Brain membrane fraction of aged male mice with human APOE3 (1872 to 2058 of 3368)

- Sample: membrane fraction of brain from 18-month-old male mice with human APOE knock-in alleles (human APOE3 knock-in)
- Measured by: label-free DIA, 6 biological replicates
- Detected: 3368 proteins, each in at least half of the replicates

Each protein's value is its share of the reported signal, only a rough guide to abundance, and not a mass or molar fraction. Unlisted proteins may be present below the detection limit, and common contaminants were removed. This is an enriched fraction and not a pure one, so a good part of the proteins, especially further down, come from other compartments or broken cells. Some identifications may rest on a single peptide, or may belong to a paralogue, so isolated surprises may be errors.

1872. Exoc4, Exocyst complex component 4 [O35382]; 58 ppm, usual location: midbody and midbody ring
1873. Lamp1, Lysosome-associated membrane glycoprotein 1 [P11438]; 58 ppm, usual location: lysosome and endosome membrane
1874. Fah, Fumarylacetoacetase [P35505]; 58 ppm
1875. Banf1, Barrier-to-autointegration factor [O54962]; 58 ppm, usual location: nucleus and chromosome
1876. Necab2, N-terminal EF-hand calcium-binding protein 2 [Q91ZP9]; 58 ppm, usual location: cytoplasm and cell projection
1877. Slc25a42, Mitochondrial coenzyme A transporter SLC25A42 [Q8R0Y8]; 58 ppm, usual location: mitochondrion
1878. Eif4a1, Eukaryotic initiation factor 4A-I [P60843]; 58 ppm, usual location: cytoplasm and perinuclear region
1879. Tppp3, Tubulin polymerization-promoting protein family member 3 [Q9CRB6]; 58 ppm, usual location: cytoplasm and cytoskeleton
1880. Arhgap21, Rho GTPase-activating protein 21 [Q6DFV3]; 58 ppm, usual location: Golgi and cell junction
1881. Zc2hc1a, Zinc finger C2HC domain-containing protein 1A [Q8BJH1]; 58 ppm
1882. Atp6v1g1, V-type proton ATPase subunit G 1 [Q9CR51]; 58 ppm, usual location: apical cell membrane
1883. Ablim3, Actin-binding LIM protein 3 [Q69ZX8]; 57 ppm, usual location: cytoplasm
1884. Cav1, Caveolin-1 [P49817]; 57 ppm, usual location: Golgi and cell membrane
1885. Pptc7, Protein phosphatase PTC7 homolog [Q6NVE9]; 57 ppm, usual location: mitochondrion
1886. Gatd1, Glutamine amidotransferase-like class 1 domain-containing protein 1 [Q8BFQ8]; 57 ppm, usual location: secreted and early endosome
1887. Mecr, Enoyl-[acyl-carrier-protein] reductase, mitochondrial [Q9DCS3]; 57 ppm, usual location: mitochondrion
1888. Etf1, Eukaryotic peptide chain release factor subunit 1 [Q8BWY3]; 57 ppm, usual location: cytoplasm
1889. Eps15, Epidermal growth factor receptor substrate 15 [P42567]; 57 ppm, usual location: cytoplasm and cell membrane
1890. Psmd1, 26S proteasome non-ATPase regulatory subunit 1 [Q3TXS7]; 57 ppm
1891. Ptpmt1, Phosphatidylglycerophosphatase and protein-tyrosine phosphatase 1 [Q66GT5]; 57 ppm, usual location: mitochondrion
1892. Ppp1r12c, Protein phosphatase 1 regulatory subunit 12C [Q3UMT1]; 57 ppm, usual location: cytoplasm and cytoskeleton
1893. Cops2, COP9 signalosome complex subunit 2 [P61202]; 57 ppm, usual location: cytoplasm and nucleus
1894. Faah, Fatty-acid amide hydrolase 1 [O08914]; 57 ppm, usual location: endoplasmic reticulum and Golgi
1895. Dtna, Dystrobrevin alpha [Q9D2N4]; 57 ppm, usual location: cytoplasm and synapse
1896. G3bp2, Ras GTPase-activating protein-binding protein 2 [P97379]; 57 ppm, usual location: cytoplasm and stress granule
1897. Cbr3, Carbonyl reductase [NADPH] 3 [Q8K354]; 57 ppm, usual location: cytoplasm
1898. Sipa1l1, Signal-induced proliferation-associated 1-like protein 1 [Q8C0T5]; 57 ppm, usual location: cytoplasm and cytoskeleton
1899. Dusp3, Dual specificity protein phosphatase 3 [Q9D7X3]; 57 ppm, usual location: nucleus and cytoplasm
1900. Arhgap26, Rho GTPase-activating protein 26 [Q6ZQ82]; 57 ppm, usual location: cell junction and focal adhesion
1901. Mblac2, Acyl-coenzyme A thioesterase MBLAC2 [Q8BL86]; 57 ppm, usual location: endoplasmic reticulum and cell membrane
1902. Dclk2, Serine/threonine-protein kinase DCLK2 [Q6PGN3]; 56 ppm, usual location: cytoplasm and cytoskeleton
1903. Dgkg, Diacylglycerol kinase gamma [Q91WG7]; 56 ppm, usual location: membrane and cytoplasm
1904. Nop58, Nucleolar protein 58 [Q6DFW4]; 56 ppm, usual location: nucleus and nucleolus
1905. Plcb3, 1-phosphatidylinositol 4,5-bisphosphate phosphodiesterase beta-3 [P51432]; 56 ppm, usual location: cytoplasm and membrane
1906. Vps52, Vacuolar protein sorting-associated protein 52 homolog [Q8C754]; 56 ppm, usual location: Golgi and endosome membrane
1907. Eif2s1, Eukaryotic translation initiation factor 2 subunit 1 [Q6ZWX6]; 56 ppm, usual location: cytoplasm and stress granule
1908. Mpst, 3-mercaptopyruvate sulfurtransferase [Q99J99]; 56 ppm, usual location: cytoplasm and mitochondrion
1909. Magi2, Membrane-associated guanylate kinase, WW and PDZ domain-containing protein 2 [Q9WVQ1]; 56 ppm, usual location: cytoplasm and late endosome
1910. Naxd, ATP-dependent (S)-NAD(P)H-hydrate dehydratase [Q9CZ42]; 56 ppm, usual location: mitochondrion
1911. Ptrh2, Peptidyl-tRNA hydrolase 2, mitochondrial [Q8R2Y8]; 56 ppm, usual location: mitochondrion
1912. Cdk18, Cyclin-dependent kinase 18 [Q04899]; 56 ppm
1913. Tpt1, Translationally-controlled tumor protein [P63028]; 56 ppm, usual location: cytoplasm
1914. Gps1, COP9 signalosome complex subunit 1 [Q99LD4]; 56 ppm, usual location: cytoplasm and nucleus
1915. Mapre1, Microtubule-associated protein RP/EB family member 1 [Q61166]; 56 ppm, usual location: cytoplasm and cytoskeleton
1916. Kpna3, Importin subunit alpha-4 [O35344]; 56 ppm, usual location: cytoplasm and nucleus
1917. Mrrf, Ribosome-recycling factor, mitochondrial [Q9D6S7]; 56 ppm, usual location: mitochondrion
1918. Emd, Emerin [O08579]; 56 ppm, usual location: nucleus
1919. Dars1, Aspartate--tRNA ligase, cytoplasmic [Q922B2]; 56 ppm, usual location: cytoplasm
1920. Vkorc1l1, Vitamin K epoxide reductase complex subunit 1-like protein 1 [Q6TEK5]; 56 ppm, usual location: endoplasmic reticulum
1921. Cacna1a, Voltage-dependent P/Q-type calcium channel subunit alpha-1A [P97445]; 56 ppm, usual location: cell membrane
1922. Tmem121b, Transmembrane protein 121B [Q99MX7]; 56 ppm
1923. Hdhd3, Haloacid dehalogenase-like hydrolase domain-containing protein 3 [Q9CYW4]; 56 ppm
1924. Fxr2, RNA-binding protein FXR2 [Q9WVR4]; 56 ppm, usual location: cytoplasm and cytoplasmic ribonucleoprotein granule
1925. Mogs, Mannosyl-oligosaccharide glucosidase [Q80UM7]; 56 ppm, usual location: endoplasmic reticulum
1926. Thrap3, Thyroid hormone receptor-associated protein 3 [Q569Z6]; 56 ppm, usual location: nucleus and nucleoplasm
1927. Mrps5, Small ribosomal subunit protein uS5m [Q99N87]; 56 ppm, usual location: mitochondrion
1928. Epb41, Protein 4.1 [P48193]; 56 ppm, usual location: nucleus and cytoplasm
1929. Cpne4, Copine-4 [Q8BLR2]; 56 ppm
1930. Naca, Nascent polypeptide-associated complex subunit alpha, muscle-specific form [P70670]; 55 ppm, usual location: cytoplasm and nucleus
1931. Inpp4a, Inositol polyphosphate-4-phosphatase type I A [Q9EPW0]; 55 ppm, usual location: early endosome membrane and recycling endosome membrane
1932. Erc1, ELKS/Rab6-interacting/CAST family member 1 [Q99MI1]; 55 ppm, usual location: cytoplasm and cytoskeleton
1933. Fbxl16, F-box/LRR-repeat protein 16 [A2RT62]; 55 ppm
1934. Eipr1, EARP and GARP complex-interacting protein 1 [Q8K0G5]; 55 ppm, usual location: Golgi
1935. Cops3, COP9 signalosome complex subunit 3 [O88543]; 55 ppm, usual location: cytoplasm and nucleus
1936. Pafah1b3, Platelet-activating factor acetylhydrolase IB subunit alpha1 [Q61205]; 55 ppm, usual location: cytoplasm
1937. Sparcl1, SPARC-like protein 1 [P70663]; 55 ppm, usual location: secreted and extracellular space
1938. Srsf5, Serine/arginine-rich splicing factor 5 [O35326]; 55 ppm, usual location: nucleus
1939. Vps18, Vacuolar protein sorting-associated protein 18 homolog [Q8R307]; 55 ppm, usual location: late endosome membrane and lysosome
1940. Fmnl1, Formin-like protein 1 [Q9JL26]; 55 ppm, usual location: cytoplasm and cell membrane
1941. Mylk3, Myosin light chain kinase 3 [Q3UIZ8]; 55 ppm, usual location: cytoplasm
1942. Dock9, Dedicator of cytokinesis protein 9 [Q8BIK4]; 55 ppm, usual location: endomembrane system
1943. Hip1r, Huntingtin-interacting protein 1-related protein [Q9JKY5]; 55 ppm, usual location: cytoplasm and perinuclear region
1944. Lpgat1, Acyl-CoA:lysophosphatidylglycerol acyltransferase 1 [Q91YX5]; 55 ppm, usual location: endoplasmic reticulum
1945. Akr7a2, Aflatoxin B1 aldehyde reductase member 2 [Q8CG76]; 55 ppm, usual location: mitochondrion and Golgi
1946. Coq9, Ubiquinone biosynthesis protein COQ9, mitochondrial [Q8K1Z0]; 55 ppm, usual location: mitochondrion
1947. Micu3, Calcium uptake protein 3, mitochondrial [Q9CTY5]; 55 ppm, usual location: mitochondrion
1948. Stx4, Syntaxin-4 [P70452]; 55 ppm, usual location: cell membrane and cell projection
1949. Top1, DNA topoisomerase 1 [Q04750]; 55 ppm, usual location: nucleus and nucleolus
1950. Ilvbl, 2-hydroxyacyl-CoA lyase 2 [Q8BU33]; 55 ppm, usual location: endoplasmic reticulum
1951. Chrm1, Muscarinic acetylcholine receptor M1 [P12657]; 55 ppm, usual location: cell membrane and postsynaptic cell membrane
1952. Hdgf, Hepatoma-derived growth factor [P51859]; 54 ppm, usual location: nucleus and cytoplasm
1953. Ezr, Ezrin [P26040]; 54 ppm, usual location: apical cell membrane and cell projection
1954. Tsg101, Tumor susceptibility gene 101 protein [Q61187]; 54 ppm, usual location: cytoplasm and early endosome membrane
1955. Slc25a13, Electrogenic aspartate/glutamate antiporter SLC25A13, mitochondrial [Q9QXX4]; 54 ppm, usual location: mitochondrion
1956. Plppr2, Phospholipid phosphatase-related protein type 2 [Q8VCY8]; 54 ppm, usual location: membrane
1957. Abhd3, Phospholipase ABHD3 [Q91ZH7]; 54 ppm, usual location: membrane
1958. Map7d2, MAP7 domain-containing protein 2 [A2AG50]; 54 ppm, usual location: cytoplasm and cytoskeleton
1959. Scg2, Secretogranin-2 [Q03517]; 54 ppm, usual location: secreted
1960. Dagla, Diacylglycerol lipase-alpha [Q6WQJ1]; 54 ppm, usual location: cell membrane and cell projection
1961. Rpl10l, Large ribosomal subunit protein uL16-like [P86048]; 54 ppm, usual location: cytoplasm
1962. Homer2, Homer protein homolog 2 [Q9QWW1]; 54 ppm, usual location: cytoplasm and cell membrane
1963. Dock4, Dedicator of cytokinesis protein 4 [P59764]; 54 ppm, usual location: cell membrane and cytoplasm
1964. Dao, D-amino-acid oxidase [P18894]; 54 ppm, usual location: peroxisome and cytoplasm
1965. Bub3, Mitotic checkpoint protein BUB3 [Q9WVA3]; 54 ppm, usual location: nucleus and chromosome
1966. Pdia4, Protein disulfide-isomerase A4 [P08003]; 54 ppm, usual location: endoplasmic reticulum and melanosome
1967. Smarcc2, SWI/SNF complex subunit SMARCC2 [Q6PDG5]; 54 ppm, usual location: nucleus
1968. Gripap1, GRIP1-associated protein 1 [Q8VD04]; 54 ppm, usual location: early endosome membrane and recycling endosome membrane
1969. Gabarapl2, Gamma-aminobutyric acid receptor-associated protein-like 2 [P60521]; 54 ppm, usual location: cytoplasmic vesicle and autophagosome
1970. Psmc5, 26S proteasome regulatory subunit 8 [P62196]; 54 ppm, usual location: cytoplasm and nucleus
1971. Dhrs4, Dehydrogenase/reductase SDR family member 4 [Q99LB2]; 54 ppm, usual location: peroxisome
1972. Rbmx, RNA-binding motif protein, X chromosome [Q9WV02]; 54 ppm, usual location: nucleus
1973. Srrm2, Serine/arginine repetitive matrix protein 2 [Q8BTI8]; 53 ppm, usual location: nucleus
1974. Vps11, Vacuolar protein sorting-associated protein 11 homolog [Q91W86]; 53 ppm, usual location: late endosome membrane and lysosome
1975. Stub1, E3 ubiquitin-protein ligase CHIP [Q9WUD1]; 53 ppm, usual location: cytoplasm and nucleus
1976. Bag5, BAG family molecular chaperone regulator 5 [Q8CI32]; 53 ppm
1977. Acad8, Isobutyryl-CoA dehydrogenase, mitochondrial [Q9D7B6]; 53 ppm, usual location: mitochondrion
1978. Itm2c, Integral membrane protein 2C [Q91VK4]; 53 ppm, usual location: lysosome and cell membrane
1979. Mboat7, Membrane-bound acylglycerophosphatidylinositol O-acyltransferase MBOAT7 [Q8CHK3]; 53 ppm, usual location: endoplasmic reticulum
1980. Rps5, Small ribosomal subunit protein uS7 [P97461]; 53 ppm, usual location: cytoplasm and nucleus
1981. Plpbp, Pyridoxal phosphate homeostasis protein [Q9Z2Y8]; 53 ppm
1982. Rock2, Rho-associated protein kinase 2 [P70336]; 53 ppm, usual location: cytoplasm and cell membrane
1983. Psmb5, Proteasome subunit beta type-5 [O55234]; 53 ppm, usual location: cytoplasm and nucleus
1984. Ca8, Carbonic anhydrase-related protein [P28651]; 53 ppm
1985. Csnk1a1, Casein kinase I isoform alpha [Q8BK63]; 53 ppm, usual location: cytoplasm and cytoskeleton
1986. Fxr1, RNA-binding protein FXR1 [Q61584]; 53 ppm, usual location: cytoplasm and cytoplasmic ribonucleoprotein granule
1987. Acot2, Acyl-coenzyme A thioesterase 2, mitochondrial [Q9QYR9]; 53 ppm, usual location: mitochondrion
1988. Rtn4ip1, NAD(P)H oxidoreductase RTN4IP1, mitochondrial [Q924D0]; 53 ppm, usual location: mitochondrion
1989. Aplp2, Amyloid beta precursor like protein 2 [Q06335]; 53 ppm, usual location: cell membrane and nucleus
1990. Mif, Macrophage migration inhibitory factor [P34884]; 53 ppm, usual location: secreted and cytoplasm
1991. Elob, Elongin-B [P62869]; 53 ppm, usual location: nucleus
1992. Tial1, Nucleolysin TIAR [P70318]; 53 ppm, usual location: nucleus and cytoplasm
1993. Kdsr, 3-ketodihydrosphingosine reductase [Q6GV12]; 53 ppm, usual location: endoplasmic reticulum
1994. Gpr37l1, G-protein coupled receptor 37-like 1 [Q99JG2]; 52 ppm, usual location: cell membrane and cell projection
1995. Cdc42ep4, Cdc42 effector protein 4 [Q9JM96]; 52 ppm, usual location: endomembrane system and cytoplasm
1996. Lamp2, Lysosome-associated membrane glycoprotein 2 [P17047]; 52 ppm, usual location: lysosome and endosome membrane
1997. Pcdhga4, Protocadherin gamma-A4 [Q91XY4]; 52 ppm, usual location: cell membrane
1998. Fermt2, Fermitin family homolog 2 [Q8CIB5]; 52 ppm, usual location: cytoplasm and cell cortex
1999. Bcl2l1, Bcl-2-like protein 1 [Q64373]; 52 ppm, usual location: mitochondrion and nucleus
2000. Dap3, Small ribosomal subunit protein mS29 [Q9ER88]; 52 ppm, usual location: mitochondrion
2001. Rraga, Ras-related GTP-binding protein A [Q80X95]; 52 ppm, usual location: cytoplasm and nucleus
2002. Mcam, Cell surface glycoprotein MUC18 [Q8R2Y2]; 52 ppm, usual location: membrane
2003. S100a1, Protein S100-A1 [P56565]; 52 ppm, usual location: cytoplasm and sarcoplasmic reticulum
2004. Eci2, Enoyl-CoA delta isomerase 2 [Q9WUR2]; 52 ppm, usual location: mitochondrion and peroxisome
2005. Mmgt1, ER membrane protein complex subunit 5 [Q8K273]; 52 ppm, usual location: endoplasmic reticulum and Golgi
2006. Pgls, 6-phosphogluconolactonase [Q9CQ60]; 52 ppm, usual location: cytoplasm
2007. Znf326, DBIRD complex subunit ZNF326 [O88291]; 52 ppm, usual location: nucleus
2008. Smap1, Stromal membrane-associated protein 1 [Q91VZ6]; 52 ppm, usual location: cell membrane
2009. Nova1, RNA-binding protein Nova-1 [Q9JKN6]; 52 ppm, usual location: nucleus
2010. Efnb3, Ephrin-B3 [O35393]; 52 ppm, usual location: membrane
2011. Ptms, Parathymosin [Q9D0J8]; 52 ppm
2012. Api5, Apoptosis inhibitor 5 [O35841]; 52 ppm, usual location: nucleus and cytoplasm
2013. Fn3k, Fructosamine-3-kinase [Q9ER35]; 52 ppm
2014. Nova2, RNA-binding protein Nova-2 [A0A1W2P872]; 52 ppm, usual location: nucleus
2015. Mindy1, Ubiquitin carboxyl-terminal hydrolase MINDY-1 [Q76LS9]; 51 ppm
2016. Gstz1, Maleylacetoacetate isomerase [Q9WVL0]; 51 ppm, usual location: cytoplasm
2017. Stk39, STE20/SPS1-related proline-alanine-rich protein kinase [Q9Z1W9]; 51 ppm, usual location: cytoplasm and nucleus
2018. Cpne1, Copine-1 [Q8C166]; 51 ppm, usual location: nucleus and cytoplasm
2019. Dnajb6, DnaJ homolog subfamily B member 6 [O54946]; 51 ppm, usual location: cytoplasm and perinuclear region
2020. Ddx6, Probable ATP-dependent RNA helicase DDX6 [P54823]; 51 ppm, usual location: cytoplasm and p-body
2021. Dag1, Dystroglycan 1 [Q62165]; 51 ppm, usual location: secreted and extracellular space
2022. Osbpl1a, Oxysterol-binding protein-related protein 1 [Q91XL9]; 51 ppm, usual location: late endosome
2023. Strap, Serine-threonine kinase receptor-associated protein [Q9Z1Z2]; 51 ppm, usual location: cytoplasm and nucleus
2024. Spr, Sepiapterin reductase [Q64105]; 51 ppm, usual location: cytoplasm
2025. Elmod1, ELMO domain-containing protein 1 [Q3V1U8]; 51 ppm
2026. Ccdc136, Coiled-coil domain-containing protein 136 [Q3TVA9]; 51 ppm, usual location: cytoplasmic vesicle and secretory vesicle
2027. Poldip2, Polymerase delta-interacting protein 2 [Q91VA6]; 51 ppm, usual location: mitochondrion and nucleus
2028. Txnrd2, Thioredoxin reductase 2, mitochondrial [Q9JLT4]; 51 ppm, usual location: mitochondrion
2029. Micos10, MICOS complex subunit Mic10 [Q7TNS2]; 51 ppm, usual location: mitochondrion
2030. Clpp, ATP-dependent Clp protease proteolytic subunit, mitochondrial [O88696]; 51 ppm, usual location: mitochondrion
2031. Lnpep, Leucyl-cystinyl aminopeptidase [Q8C129]; 51 ppm, usual location: cell membrane and endomembrane system
2032. Dgki, Diacylglycerol kinase iota [D3YWQ0]; 51 ppm, usual location: cell projection and axon
2033. Fundc1, FUN14 domain-containing protein 1 [Q9DB70]; 51 ppm, usual location: mitochondrion
2034. Rasa3, Ras GTPase-activating protein 3 [Q60790]; 51 ppm
2035. Arf5, ADP-ribosylation factor 5 [P84084]; 51 ppm, usual location: Golgi and cytoplasm
2036. Sri, Sorcin [Q6P069]; 51 ppm, usual location: cytoplasm and sarcoplasmic reticulum membrane
2037. Chmp6, Charged multivesicular body protein 6 [P0C0A3]; 50 ppm, usual location: endomembrane system and endosome membrane
2038. Mtpn, Myotrophin [P62774]; 50 ppm, usual location: cytoplasm and nucleus
2039. Emc1, ER membrane protein complex subunit 1 [Q8C7X2]; 50 ppm, usual location: endoplasmic reticulum
2040. Tsfm, Elongation factor Ts, mitochondrial [Q9CZR8]; 50 ppm, usual location: mitochondrion
2041. Psmb4, Proteasome subunit beta type-4 [P99026]; 50 ppm, usual location: cytoplasm and nucleus
2042. Sgta, Small glutamine-rich tetratricopeptide repeat-containing protein alpha [Q8BJU0]; 50 ppm, usual location: cytoplasm and nucleus
2043. Cdc42se2, CDC42 small effector protein 2 [Q8BGH7]; 50 ppm, usual location: cytoplasm and cytoskeleton
2044. Rab3gap2, Rab3 GTPase-activating protein non-catalytic subunit [Q8BMG7]; 50 ppm, usual location: cytoplasm and endoplasmic reticulum
2045. Kit, Mast/stem cell growth factor receptor Kit [P05532]; 50 ppm, usual location: cell membrane and cytoplasm
2046. Uqcc1, Ubiquinol-cytochrome c reductase complex assembly factor 1 [Q9CWU6]; 50 ppm, usual location: mitochondrion and cytoplasmic vesicle
2047. Aspa, Aspartoacylase [Q8R3P0]; 50 ppm, usual location: cytoplasm and nucleus
2048. Snrnp40, U5 small nuclear ribonucleoprotein 40 kDa protein [Q6PE01]; 50 ppm, usual location: nucleus
2049. Sema7a, Semaphorin-7A [Q9QUR8]; 50 ppm, usual location: cell membrane
2050. Dcakd, Dephospho-CoA kinase domain-containing protein [Q8BHC4]; 50 ppm
2051. Clmn, Calmin [Q8C5W0]; 50 ppm, usual location: membrane and cytoplasm
2052. Aldh1a1, Aldehyde dehydrogenase 1A1 [P24549]; 50 ppm, usual location: cytoplasm and cytosol
2053. Reep1, Receptor expression-enhancing protein 1 [Q8BGH4]; 50 ppm, usual location: membrane and mitochondrion
2054. Wfs1, Wolframin [P56695]; 50 ppm, usual location: endoplasmic reticulum and cytoplasmic vesicle
2055. Tmem205, Transmembrane protein 205 [Q91XE8]; 50 ppm, usual location: membrane
2056. Relch, RAB11-binding protein RELCH [Q148V7]; 50 ppm, usual location: recycling endosome and Golgi
2057. Slc25a36, Solute carrier family 25 member 36 [Q922G0]; 50 ppm, usual location: mitochondrion
2058. Tomm20, Mitochondrial import receptor subunit TOM20 homolog [Q9DCC8]; 50 ppm, usual location: mitochondrion